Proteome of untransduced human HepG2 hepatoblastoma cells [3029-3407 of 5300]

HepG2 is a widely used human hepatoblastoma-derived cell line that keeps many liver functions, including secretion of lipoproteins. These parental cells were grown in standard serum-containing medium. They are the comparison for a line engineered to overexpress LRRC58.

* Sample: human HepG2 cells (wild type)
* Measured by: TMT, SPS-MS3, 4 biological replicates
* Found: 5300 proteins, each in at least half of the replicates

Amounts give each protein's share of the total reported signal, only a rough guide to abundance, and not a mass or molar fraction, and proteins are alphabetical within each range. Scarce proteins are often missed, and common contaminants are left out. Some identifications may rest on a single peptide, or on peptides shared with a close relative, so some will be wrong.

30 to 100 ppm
* AAAS – Aladin
* AAR2 – Protein AAR2 homolog
* ABCC3 – ATP-binding cassette sub-family C member 3
* ACAD8 – Isobutyryl-CoA dehydrogenase, mitochondrial
* ACOT13 – Acyl-coenzyme A thioesterase 13
* ACOX2 – Peroxisomal acyl-coenzyme A oxidase 2
* ACSM3 – Acyl-coenzyme A synthetase ACSM3, mitochondrial
* ACTR3B – Actin-related protein 3B
* ADAM9 – Disintegrin and metalloproteinase domain-containing protein 9
* ADISSP – Adipose-secreted signaling protein
* ADRM1 – Proteasomal ubiquitin receptor ADRM1
* AFMID – Kynurenine formamidase
* AGTRAP – Type-1 angiotensin II receptor-associated protein
* AIP – AH receptor-interacting protein
* AKAP17A – A-kinase anchor protein 17A
* AKT2 – RAC-beta serine/threonine-protein kinase
* ALAD – Delta-aminolevulinic acid dehydratase
* ALG5 – Dolichyl-phosphate beta-glucosyltransferase
* AMT – Aminomethyltransferase, mitochondrial
* ANAPC1 – Anaphase-promoting complex subunit 1
* ANAPC10 – Anaphase-promoting complex subunit 10
* ANAPC2 – Anaphase-promoting complex subunit 2
* ANKS1A – Ankyrin repeat and SAM domain-containing protein 1A
* AOX1 – Aldehyde oxidase
* AP2S1 – AP-2 complex subunit sigma
* APAF1 – Apoptotic protease-activating factor 1
* APOBEC3B – DNA dC->dU-editing enzyme APOBEC-3B
* APOL1 – Apolipoprotein L1
* APPL2 – DCC-interacting protein 13-beta
* ARFGAP3 – ADP-ribosylation factor GTPase-activating protein 3
* ARHGEF40 – Rho guanine nucleotide exchange factor 40
* ARL3 – ADP-ribosylation factor-like protein 3
* ARPIN – Arpin
* ARSA – Arylsulfatase A
* ASAP1 – Arf-GAP with SH3 domain, ANK repeat and PH domain-containing protein 1
* ASAP3 – Arf-GAP with SH3 domain, ANK repeat and PH domain-containing protein 3
* ASCC1 – Activating signal cointegrator 1 complex subunit 1
* ASMTL – Probable bifunctional dTTP/UTP pyrophosphatase/methyltransferase protein
* ATAD5 – ATPase family AAA domain-containing protein 5
* ATG5 – Autophagy protein 5
* ATP2B4 – Plasma membrane calcium-transporting ATPase 4
* ATP6AP2 – Renin receptor
* AZGP1 – Zinc-alpha-2-glycoprotein
* BAP1 – Ubiquitin carboxyl-terminal hydrolase BAP1
* BCR – Breakpoint cluster region protein
* BCS1L – Mitochondrial chaperone BCS1
* BDH2 – Dehydrogenase/reductase SDR family member 6
* BLTP2 – Bridge-like lipid transfer protein family member 2
* BOLA3 – BolA-like protein 3
* BRD2 – Bromodomain-containing protein 2
* BROX – BRO1 domain-containing protein BROX
* BUB1B – Mitotic checkpoint serine/threonine-protein kinase BUB1 beta
* BUD13 – BUD13 homolog
* C11orf68 – UPF0696 protein C11orf68
* C14orf119 – Uncharacterized protein C14orf119
* C19orf53 – Leydig cell tumor 10 kDa protein homolog
* C2 – Complement C2
* C5orf22 – UPF0489 protein C5orf22
* C9 – Complement component C9
* CABIN1 – Calcineurin-binding protein cabin-1
* CAPN7 – Calpain-7
* CAPNS1 – Calpain small subunit 1
* CCDC22 – Coiled-coil domain-containing protein 22
* CCDC25 – Coiled-coil domain-containing protein 25
* CCS – Copper chaperone for superoxide dismutase
* CD109 – CD109 antigen
* CD2BP2 – CD2 antigen cytoplasmic tail-binding protein 2
* CD59 – CD59 glycoprotein
* CD74 – HLA class II histocompatibility antigen gamma chain
* CD99 – CD99 antigen
* CDC16 – Cell division cycle protein 16 homolog
* CDCA8 – Borealin
* CDK5RAP1 – Mitochondrial tRNA methylthiotransferase CDK5RAP1
* CDR2 – Cerebellar degeneration-related protein 2
* CELF1 – CUGBP Elav-like family member 1
* CEP131 – Centrosomal protein of 131 kDa
* CIAO2B – Cytosolic iron-sulfur assembly component 2B
* CIRBP – Cold-inducible RNA-binding protein
* CLCN3 – H(+)/Cl(-) exchange transporter 3
* CLGN – Calmegin
* CMTR1 – Cap-specific mRNA (nucleoside-2'-O-)-methyltransferase 1
* CNNM3 – Metal transporter CNNM3
* CNOT6L – CCR4-NOT transcription complex subunit 6-like
* CNTNAP1 – Contactin-associated protein 1
* COMMD8 – COMM domain-containing protein 8
* COMMD9 – COMM domain-containing protein 9
* COPE – Coatomer subunit epsilon
* CORO2A – Coronin-2A
* COTL1 – Coactosin-like protein
* COX7C – Cytochrome c oxidase subunit 7C, mitochondrial
* CTBP1 – C-terminal-binding protein 1
* CUTA – Protein CutA
* CYFIP1 – Cytoplasmic FMR1-interacting protein 1
* CYP2W1 – Cytochrome P450 2W1
* DCP1B – mRNA-decapping enzyme 1B
* DCTN3 – Dynactin subunit 3
* DDB2 – DNA damage-binding protein 2
* DDTL – D-dopachrome decarboxylase-like protein
* DDX59 – Probable ATP-dependent RNA helicase DDX59
* DENND4C – DENN domain-containing protein 4C
* DHRS11 – Dehydrogenase/reductase SDR family member 11
* DHX57 – Putative ATP-dependent RNA helicase DHX57
* DNMT3B – DNA (cytosine-5)-methyltransferase 3B
* DNTTIP2 – Deoxynucleotidyltransferase terminal-interacting protein 2
* DOCK5 – Dedicator of cytokinesis protein 5
* DOCK7 – Dedicator of cytokinesis protein 7
* DPH1 – 2-(3-amino-3-carboxypropyl)histidine synthase subunit 1
* DVL3 – Segment polarity protein dishevelled homolog DVL-3
* EDEM2 – ER degradation-enhancing alpha-mannosidase-like protein 2
* EEF2K – Eukaryotic elongation factor 2 kinase
* EGLN1 – Egl nine homolog 1
* EIF1B – Eukaryotic translation initiation factor 1b
* EMC4 – ER membrane protein complex subunit 4
* ENTPD6 – Ectonucleoside triphosphate diphosphohydrolase 6
* EP400 – E1A-binding protein p400
* EPHX2 – Bifunctional epoxide hydrolase 2
* ERAP1 – Endoplasmic reticulum aminopeptidase 1
* ERBB2 – Receptor tyrosine-protein kinase erbB-2
* ERBIN – Erbin
* ERC1 – ELKS/Rab6-interacting/CAST family member 1
* ETNK1 – Ethanolamine kinase 1
* EXOSC6 – Exosome complex component MTR3
* FABP4 – Fatty acid-binding protein, adipocyte
* FAM114A1 – Protein NOXP20
* FAM136A – Protein FAM136A
* FAM98A – Protein FAM98A
* FANCD2 – Fanconi anemia group D2 protein
* FBLN1 – Fibulin-1
* FBXL18 – F-box/LRR-repeat protein 18
* FBXO38 – F-box only protein 38
* FGL1 – Fibrinogen-like protein 1
* FOXP1 – Forkhead box protein P1
* FRG1 – Protein FRG1
* GABARAPL2 – Gamma-aminobutyric acid receptor-associated protein-like 2
* GADD45GIP1 – Large ribosomal subunit protein mL64
* GALNT1 – Polypeptide N-acetylgalactosaminyltransferase 1
* GGCT – Gamma-glutamylcyclotransferase
* GGT1 – Glutathione hydrolase 1 proenzyme
* GLMN – Glomulin
* GLYR1 – Cytokine-like nuclear factor N-PAC
* GNA13 – Guanine nucleotide-binding protein subunit alpha-13
* GOLGA1 – Golgin subfamily A member 1
* GPS2 – G protein pathway suppressor 2
* GPX1 – Glutathione peroxidase 1
* GSTZ1 – Maleylacetoacetate isomerase
* GTF2F2 – General transcription factor IIF subunit 2
* GTPBP2 – GTP-binding protein 2
* GTPBP6 – Putative GTP-binding protein 6
* HACL1 – 2-hydroxyacyl-CoA lyase 1
* HDHD3 – Haloacid dehalogenase-like hydrolase domain-containing protein 3
* HINT2 – Adenosine 5'-monophosphoramidase HINT2
* HOMER1 – Homer protein homolog 1
* HPCA – Neuron-specific calcium-binding protein hippocalcin
* HSCB – Iron-sulfur cluster co-chaperone protein HscB
* HSPA13 – Heat shock 70 kDa protein 13
* IFT172 – Intraflagellar transport protein 172 homolog
* IK – Protein Red
* ILK – Scaffold protein ILK
* IMPA1 – Inositol monophosphatase 1
* INTS3 – Integrator complex subunit 3
* IPO11 – Importin-11
* IRGQ – Immunity-related GTPase family Q protein
* ISCA1 – Iron-sulfur cluster assembly 1 homolog, mitochondrial
* ISY1 – Pre-mRNA-splicing factor ISY1 homolog
* ITGA1 – Integrin alpha-1
* ITIH3 – Inter-alpha-trypsin inhibitor heavy chain H3
* JAG1 – Protein jagged-1
* KDM2A – Lysine-specific demethylase 2A
* KDM3B – Lysine-specific demethylase 3B
* KIF11 – Kinesin-like protein KIF11
* KIF22 – Kinesin-like protein KIF22
* KIF23 – Kinesin-like protein KIF23
* KIF2A – Kinesin-like protein KIF2A
* LACTB2 – Endoribonuclease LACTB2
* LAD1 – Ladinin-1
* LAMB2 – Laminin subunit beta-2
* LARP4 – La-related protein 4
* LIMA1 – LIM domain and actin-binding protein 1
* LIN28B – Isoform of Q6ZN17, Protein lin-28 homolog B
* LIPC – Hepatic triacylglycerol lipase
* LPIN3 – Phosphatidate phosphatase LPIN3
* LRRFIP1 – Leucine-rich repeat flightless-interacting protein 1
* MAN2A2 – Alpha-mannosidase 2x
* MAN2C1 – Alpha-mannosidase 2C1
* MAPKAP1 – Target of rapamycin complex 2 subunit MAPKAP1
* MAPKAPK2 – MAP kinase-activated protein kinase 2
* MARCKSL1 – MARCKS-related protein
* MAT1A – S-adenosylmethionine synthase isoform type-1
* MDP1 – Magnesium-dependent phosphatase 1
* METTL14 – N(6)-adenosine-methyltransferase non-catalytic subunit METTL14
* MGAT2 – Alpha-1,6-mannosyl-glycoprotein 2-beta-N-acetylglucosaminyltransferase
* MGST3 – Glutathione S-transferase 3, mitochondrial
* MICU1 – Calcium uptake protein 1, mitochondrial
* MKKS – Alternative protein MKKS
* MKRN2 – E3 ubiquitin-protein ligase makorin-2
* MMP14 – Matrix metalloproteinase-14
* MOB4 – MOB-like protein phocein
* MPC2 – Mitochondrial pyruvate carrier 2
* MPI – Isoform of P34949, Mannose-6-phosphate isomerase
* MRPL14 – Large ribosomal subunit protein uL14m
* MRPL41 – Large ribosomal subunit protein mL41
* MRPL48 – Large ribosomal subunit protein mL48
* MRPL55 – Large ribosomal subunit protein mL55
* MRPS10 – Small ribosomal subunit protein uS10m
* MSH3 – DNA mismatch repair protein Msh3
* MSMO1 – Methylsterol monooxygenase 1
* MST1 – Hepatocyte growth factor-like protein
* MTERF3 – Transcription termination factor 3, mitochondrial
* MTR – Methionine synthase
* MYD88 – Myeloid differentiation primary response protein MyD88
* NDC1 – Nucleoporin NDC1
* NDUFA13 – NADH dehydrogenase [ubiquinone] 1 alpha subcomplex subunit 13
* NDUFA8 – NADH dehydrogenase [ubiquinone] 1 alpha subcomplex subunit 8
* NDUFAF2 – NADH dehydrogenase [ubiquinone] 1 alpha subcomplex assembly factor 2
* NDUFAF4 – NADH dehydrogenase [ubiquinone] 1 alpha subcomplex assembly factor 4
* NDUFB4 – NADH dehydrogenase [ubiquinone] 1 beta subcomplex subunit 4
* NDUFB8 – NADH dehydrogenase [ubiquinone] 1 beta subcomplex subunit 8, mitochondrial
* NDUFS6 – NADH dehydrogenase [ubiquinone] iron-sulfur protein 6, mitochondrial
* NEDD8-MDP1 – NEDD8-MDP1 readthrough, NEDD8-MDP1 readthrough
* NFAT5 – Nuclear factor of activated T-cells 5
* NGLY1 – Peptide-N(4)-(N-acetyl-beta-glucosaminyl)asparagine amidase
* NHP2 – H/ACA ribonucleoprotein complex subunit 2
* NIF3L1 – NIF3-like protein 1
* NIPSNAP3A – Protein NipSnap homolog 3A
* NOP16 – Nucleolar protein 16
* NPM2 – Nucleoplasmin-2
* NSMCE2 – E3 SUMO-protein ligase NSE2
* NUF2 – Kinetochore protein Nuf2
* NUP43 – Nucleoporin Nup43
* NUSAP1 – Nucleolar and spindle-associated protein 1
* NXN – Nucleoredoxin
* OGT – UDP-N-acetylglucosamine--peptide N-acetylglucosaminyltransferase 110 kDa subunit
* ORC3 – Origin recognition complex subunit 3
* ORC6 – Origin recognition complex subunit 6
* PALS2 – Protein PALS2
* PARP2 – Poly [ADP-ribose] polymerase 2
* PATL1 – Protein PAT1 homolog 1
* PBK – Lymphokine-activated killer T-cell-originated protein kinase
* PCBP4 – Poly(rC)-binding protein 4
* PCGF2 – Polycomb group RING finger protein 2
* PCLAF – PCNA-associated factor
* PCYT1A – Choline-phosphate cytidylyltransferase A
* PDK1 – [Pyruvate dehydrogenase (acetyl-transferring)] kinase isozyme 1, mitochondrial
* PDPK1 – 3-phosphoinositide-dependent protein kinase 1
* PDZD11 – PDZ domain-containing protein 11
* PELO – Protein pelota homolog
* PGM2L1 – Glucose 1,6-bisphosphate synthase
* PHC2 – Polyhomeotic-like protein 2
* PHKA2 – Phosphorylase b kinase regulatory subunit alpha, liver isoform
* PHPT1 – 14 kDa phosphohistidine phosphatase
* PICALM – Phosphatidylinositol-binding clathrin assembly protein
* PIGS – GPI-anchor transamidase component PIGS
* PIK3C3 – Phosphatidylinositol 3-kinase catalytic subunit type 3
* PLEKHA5 – Pleckstrin homology domain-containing family A member 5
* PLRG1 – Pleiotropic regulator 1
* PNISR – Arginine/serine-rich protein PNISR
* POGLUT1 – Protein O-glucosyltransferase 1
* POLD3 – DNA polymerase delta subunit 3
* POLR1C – DNA-directed RNA polymerases I and III subunit RPAC1
* POLR2H – DNA-directed RNA polymerases I, II, and III subunit RPABC3
* POLR2L – DNA-directed RNA polymerases I, II, and III subunit RPABC5
* POU2F1 – POU domain, class 2, transcription factor 1
* PPP2R2D – Serine/threonine-protein phosphatase 2A 55 kDa regulatory subunit B delta isoform
* PPP2R5A – Serine/threonine-protein phosphatase 2A 56 kDa regulatory subunit alpha isoform
* PPP4R1 – Serine/threonine-protein phosphatase 4 regulatory subunit 1
* PQBP1 – Polyglutamine-binding protein 1
* PRCC – Proline-rich protein PRCC
* PRMT3 – Protein arginine N-methyltransferase 3
* PROS1 – Vitamin K-dependent protein S
* PRPF3 – U4/U6 small nuclear ribonucleoprotein Prp3
* PRR12 – Proline-rich protein 12
* PSMB6 – Proteasome subunit beta type-6
* PTPRF – Receptor-type tyrosine-protein phosphatase F
* PTRH2 – Peptidyl-tRNA hydrolase 2, mitochondrial
* PUM2 – Pumilio homolog 2
* PURA – Transcriptional activator protein Pur-alpha
* PUS1 – Pseudouridylate synthase 1 homolog
* RAB35 – Ras-related protein Rab-35
* RAB5A – Ras-related protein Rab-5A
* RABL6 – Rab-like protein 6
* RAPGEF6 – Rap guanine nucleotide exchange factor 6
* RARS2 – Probable arginine--tRNA ligase, mitochondrial
* RBL1 – Retinoblastoma-like protein 1
* RBM22 – Pre-mRNA-splicing factor RBM22
* RBMS1 – RNA-binding motif, single-stranded-interacting protein 1
* REEP3 – Receptor expression-enhancing protein 3
* RFC2 – Replication factor C subunit 2
* RGN – Regucalcin
* RHOG – Rho-related GTP-binding protein RhoG
* RIPK1 – Receptor-interacting serine/threonine-protein kinase 1
* RMDN3 – Regulator of microtubule dynamics protein 3
* RNASET2 – Ribonuclease T2
* RNF20 – E3 ubiquitin-protein ligase BRE1A
* RNGTT – mRNA-capping enzyme
* RPL11 – Large ribosomal subunit protein uL5
* RPS15 – Small ribosomal subunit protein uS19
* RPS19BP1 – Active regulator of SIRT1
* RPS28 – Small ribosomal subunit protein eS28
* RSU1 – Ras suppressor protein 1
* SAMD4B – Protein Smaug homolog 2
* SAP18 – Histone deacetylase complex subunit SAP18
* SC5D – Lathosterol oxidase
* SCAMP1 – Secretory carrier-associated membrane protein 1
* SCD – Stearoyl-CoA desaturase
* SDC1 – Syndecan-1
* SERPINA5 – Plasma serine protease inhibitor
* SERPINA7 – Thyroxine-binding globulin
* SERPINE2 – Glia-derived nexin
* SERPINF2 – Alpha-2-antiplasmin
* SERPINI1 – Neuroserpin
* SETDB1 – Histone-lysine N-methyltransferase SETDB1
* SFXN3 – Sideroflexin-3
* SH3BGRL – Adapter SH3BGRL
* SH3KBP1 – SH3 domain-containing kinase-binding protein 1
* SHARPIN – Sharpin
* SLC25A20 – Mitochondrial carnitine/acylcarnitine carrier protein
* SLC25A33 – Solute carrier family 25 member 33
* SLC2A2 – Solute carrier family 2, facilitated glucose transporter member 2
* SLC38A10 – Solute carrier family 38 member 10
* SLC41A3 – Solute carrier family 41 member 3
* SMARCAD1 – SWI/SNF-related matrix-associated actin-dependent regulator of chromatin subfamily A containing DEAD/H box 1
* SNRNP27 – U4/U6.U5 small nuclear ribonucleoprotein 27 kDa protein
* SORBS3 – Vinexin
* SPATA20 – Spermatogenesis-associated protein 20
* SPCS3 – Signal peptidase complex subunit 3
* SPECC1L – Cytospin-A
* SPG7 – Mitochondrial inner membrane m-AAA protease component paraplegin
* SRPK2 – SRSF protein kinase 2
* STIM1 – Stromal interaction molecule 1
* STK25 – Serine/threonine-protein kinase 25
* STX4 – Syntaxin-4
* STXBP2 – Syntaxin-binding protein 2
* SVIL – Supervillin
* SWAP70 – Switch-associated protein 70
* TACC3 – Transforming acidic coiled-coil-containing protein 3
* TAOK2 – Serine/threonine-protein kinase TAO2
* TAOK3 – Serine/threonine-protein kinase TAO3
* TAPBP – Tapasin
* TAX1BP3 – Tax1-binding protein 3
* TBC1D10B – TBC1 domain family member 10B
* TBCB – Tubulin-folding cofactor B
* TERF2IP – Telomeric repeat-binding factor 2-interacting protein 1
* TEX2 – Testis-expressed protein 2
* TFPI – Tissue factor pathway inhibitor
* TK1 – Thymidine kinase, cytosolic
* TLE1 – Transducin-like enhancer protein 1
* TLK2 – Serine/threonine-protein kinase tousled-like 2
* TMED4 – Transmembrane emp24 domain-containing protein 4
* TMEM109 – Voltage-gated monoatomic cation channel TMEM109
* TMEM120A – Transmembrane protein 120A
* TMEM165 – Putative divalent cation/proton antiporter TMEM165
* TMT1B – Thiol S-methyltransferase TMT1B
* TNFRSF10A – Tumor necrosis factor receptor superfamily member 10A
* TOX4 – TOX high mobility group box family member 4
* TPP1 – Tripeptidyl-peptidase 1
* TRIM47 – E3 ubiquitin-protein ligase TRIM47
* TRIP4 – Activating signal cointegrator 1
* TSR1 – Pre-rRNA-processing protein TSR1 homolog
* TTI1 – TELO2-interacting protein 1 homolog
* TUT4 – Terminal uridylyltransferase 4
* UAP1 – UDP-N-acetylhexosamine pyrophosphorylase
* UBAC2 – Ubiquitin-associated domain-containing protein 2
* UBE2V2 – Ubiquitin-conjugating enzyme E2 variant 2
* UBQLN4 – Ubiquilin-4
* UGT2B7 – UDP-glucuronosyltransferase 2B7
* UNK – RING finger protein unkempt homolog
* UTP23 – rRNA-processing protein UTP23 homolog
* UTP3 – Something about silencing protein 10
* UXS1 – UDP-glucuronic acid decarboxylase 1
* VPS13A – Intermembrane lipid transfer protein VPS13A
* WBP11 – WW domain-binding protein 11
* WDHD1 – WD repeat and HMG-box DNA-binding protein 1
* YAP1 – Transcriptional coactivator YAP1
* YEATS2 – YEATS domain-containing protein 2
* YIF1A – Protein YIF1A
* YIPF5 – Protein YIPF5
* ZMYM4 – Zinc finger MYM-type protein 4
* ZNF592 – Zinc finger protein 592
* ZNF622 – Cytoplasmic 60S subunit biogenesis factor ZNF622